## NCAM2 (Neural cell adhesion molecule 2) in Macaca fascicularis [A0A2K5WUM2]

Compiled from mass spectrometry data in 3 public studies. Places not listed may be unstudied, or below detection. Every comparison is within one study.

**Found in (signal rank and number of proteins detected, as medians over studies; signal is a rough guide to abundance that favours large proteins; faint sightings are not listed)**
cerebral cortex | rank 380 of 5300 (1 study)
cerebrospinal fluid | rank 260 of 640 (1 study)
spinal cord | rank 780 of 5200 (1 study)

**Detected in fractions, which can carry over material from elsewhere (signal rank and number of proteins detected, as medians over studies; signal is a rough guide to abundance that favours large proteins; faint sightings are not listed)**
cerebral cortex, synaptosomes | rank 330 of 7900 (1 study)